## Rattus norvegicus Top2a – DNA topoisomerase 2-alpha

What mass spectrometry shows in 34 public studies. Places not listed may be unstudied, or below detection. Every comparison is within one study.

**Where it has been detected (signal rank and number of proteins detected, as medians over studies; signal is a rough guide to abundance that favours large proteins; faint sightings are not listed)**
* R28 cells | rank 69 of 4200 (1 study)
* heart primordium | rank 100 of 7200 (1 study)
* thymus | rank 110 of 3800 (1 study)
* INS-1 832/13 cells | rank 130 of 3200 (1 study)
* primitive heart tube | rank 280 of 7100 (1 study)
* astrocytes | rank 300 of 3700 (1 study)
* INS-1 cells | rank 520 of 5000 (1 study)
* cardiomyocytes | rank 680 of 3500 (2 studies, 420 to 940)
* spermatocytes | rank 770 of 4300 (1 study)
* heart ventricle | rank 820 of 2100 (1 study)
* cortical neurons | rank 1300 of 4700 (1 study)
* spleen | rank 980 of 2600 (1 study)
* lung | rank 1200 of 2700 (1 study)
* testis | rank 1300 of 3000 (4 studies, 1000 to 1700)
* spermatids | rank 1500 of 4200 (1 study)
* Sertoli cells | rank 1700 of 4400 (1 study)
* PC12 cells | rank 1900 of 3600 (1 study)
* INS-1E cells | rank 3300 of 10000 (1 study)
* kidney | rank 1900 of 2900 (3 studies, 1700 to 3000)
* lateral septum | rank 2400 of 3800 (1 study)
* heart left ventricle | rank 2500 of 3900 (1 study)
* oligodendrocyte precursor cells | rank 2300 of 3400 (1 study)
* nucleus accumbens | rank 2900 of 4600 (1 study)
* atrial cardiomyocytes | rank 3000 of 4400 (1 study)
* left atrium | rank 3600 of 5600 (1 study)
* right atrium | rank 3900 of 5700 (1 study)

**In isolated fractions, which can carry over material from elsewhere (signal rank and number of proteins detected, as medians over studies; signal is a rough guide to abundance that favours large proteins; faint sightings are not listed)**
* INS-1E cells, membranes | rank 320 of 9300 (1 study)
* L6 myoblasts, membranes | rank 580 of 6200 (1 study)
* spermatids, manchette | rank 420 of 1700 (1 study)
* INS-1E cells, nucleus | rank 2500 of 9300 (1 study)

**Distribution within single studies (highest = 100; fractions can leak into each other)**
* testis 100, spleen 82, lung 64, kidney 23, down to liver 16
* testis 100, kidney 25, lung 17
* fractions of INS-1E cells: membranes 100, nucleus 8, whole 5, cytoplasm 2

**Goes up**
* colonic epithelial cells isolated from male Wistar Munich rats; bile acid diet (1% w/w, 10 days) vs control diet: 1.5× (n=5)
* lung tissue of rats; 24 h after oleic acid vs before treatment: quantified only in 24 h OA (n=3)
* neonatal rat ventricular myocytes in culture; Tbx18 transduction vs GFP transduction: 1.6× (n=5)

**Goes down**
* rat INS-1E insulinoma cells; thapsigargin 200 nM (24 h) vs untreated: 1.3× (n=2)
* rat INS-1E insulinoma cells; palmitate 0.4 mM (24 h) vs untreated: 1.5× (n=2)
* membrane-enriched fraction of rat L6 myoblast cell line differentiated into myotubes; 1 day of differentiation vs undifferentiated myoblasts: 1.6× (n=3)
* membrane-enriched fraction of rat L6 myoblast cell line differentiated into myotubes; 3 days of differentiation vs undifferentiated myoblasts: 2.3× (n=3)
* membrane-enriched fraction of rat L6 myoblast cell line differentiated into myotubes; 7-day myotubes vs undifferentiated myoblasts: 2.5× (n=3)
* rat alveolar macrophage NR8383 cells; iE-DAP (24 h) vs untreated: 3.7× (n=4)

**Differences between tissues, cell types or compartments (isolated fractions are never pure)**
* femoral bone tissue of rats; defect callus with scaffold vs contralateral bone, non-diabetic rats, 21 days: 2× lower (n=4)
* femoral bone tissue of rats; defect callus with scaffold vs contralateral bone, diabetic rats, 21 days: 2.2× lower (n=4)
* Rattus norvegicus INS-1E cells; cytoplasm vs total lysate: 4.1× lower (n=3)
* Rattus norvegicus INS-1E cells; membrane fraction vs total lysate: 14× higher (n=3)
* Rattus norvegicus; kidney vs lung: 2.4× lower (n=8, technical repeats)
* Rattus norvegicus; testis vs liver, both fresh frozen: 4.1× higher (n=4)
* Rattus norvegicus; testis vs kidney: 4.2× higher (n=4)

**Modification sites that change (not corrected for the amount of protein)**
* S1373 phosphorylation (P41516): differentiated rat L6 myotubes; hyperosmotic stress vs untreated: 4.3× higher (n=3)
* S1381 phosphorylation (A0A0G2JUF8): kidney of Wistar rats; cyclosporine A (3 days) vs saline vehicle: 1.4× higher (n=4)
* S1387 phosphorylation (P41516): differentiated rat L6 myotubes; hyperosmotic stress vs untreated: 1.7× lower (n=3)